purT, Formate-dependent phosphoribosylglycinamide formyltransferase, Proteus mirabilis

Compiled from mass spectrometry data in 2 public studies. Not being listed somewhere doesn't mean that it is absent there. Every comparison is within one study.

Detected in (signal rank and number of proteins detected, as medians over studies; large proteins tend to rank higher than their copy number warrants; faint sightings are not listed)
* cultured cells | #1000 of 1700 (1 study)
* biofilm (Proteus mirabilis with Enterococcus faecalis) | #2500 of 5000 (1 study)
* biofilm (Proteus mirabilis with Escherichia coli) | #2700 of 5300 (1 study)
* biofilm (Proteus mirabilis with Escherichia coli with Enterococcus faecalis) | #3000 of 5700 (1 study)